== CDV3, Protein CDV3 homolog isoform b in Macaca mulatta ==

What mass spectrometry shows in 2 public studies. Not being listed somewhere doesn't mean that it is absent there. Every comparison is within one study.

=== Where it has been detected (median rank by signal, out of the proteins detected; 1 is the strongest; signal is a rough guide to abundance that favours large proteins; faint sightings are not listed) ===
spleen | no. 1100 of 6400 (1 study)
thymus | no. 1500 of 6800 (1 study)
pancreas | no. 1300 of 5300 (1 study)
femoral artery | no. 1300 of 3500 (1 study)
pituitary gland | no. 1900 of 7200 (1 study)
frontal pole | no. 1800 of 6000 (1 study)
duodenum | no. 1800 of 5900 (1 study)
hypothalamus | no. 1900 of 6100 (1 study)
lung | no. 1900 of 6200 (1 study)
uterus | no. 1900 of 4800 (1 study)
cecum | no. 2200 of 6500 (1 study)
adrenal gland | no. 2500 of 7100 (1 study)
liver | no. 2100 of 4900 (1 study)
hippocampus | no. 2400 of 5800 (1 study)
heart | no. 1800 of 3300 (1 study)
aortic arch | no. 2200 of 4800 (1 study)
superior temporal gyrus | no. 2400 of 6000 (1 study)
ileocecum | no. 2300 of 5300 (1 study)
femoral vein | no. 1800 of 3300 (1 study)
carotid artery | no. 2200 of 4500 (1 study)
skin of back | no. 2500 of 5300 (1 study)
supramarginal gyrus | no. 2900 of 6200 (1 study)
ovary | no. 2600 of 4400 (1 study)
stomach | no. 3300 of 6600 (1 study)
thyroid gland | no. 2900 of 5000 (1 study)
fallopian tube | no. 3500 of 6400 (1 study)
kidney | no. 3800 of 5900 (1 study)

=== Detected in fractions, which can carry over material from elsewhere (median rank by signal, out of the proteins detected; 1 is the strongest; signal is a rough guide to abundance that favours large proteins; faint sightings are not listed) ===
prefrontal cortex, heat-stable fraction | no. 210 of 1200 (1 study)